**TG 16:1_18:2_18:4**

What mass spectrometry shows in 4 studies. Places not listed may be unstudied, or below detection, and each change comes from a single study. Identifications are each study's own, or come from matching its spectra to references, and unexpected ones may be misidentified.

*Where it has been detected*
* liver (Mus musculus)  2 studies
* brown adipose tissue (Mus musculus)  1 study
* ear skin (Mus musculus)  1 study
* skeletal muscle (Mus musculus)  1 study
* testis (Mus musculus)  1 study
* blood plasma (Mus musculus)  1 study
* lung airways (Mus musculus)  1 study

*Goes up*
* ozone vs filtered air, saline-sensitized, in microdissected lung airways of adult male BALB/c mice: 1.6x (n=8)

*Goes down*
* house dust mite sensitization vs saline, filtered air, in microdissected lung airways of adult male BALB/c mice: 2.2x (n=8)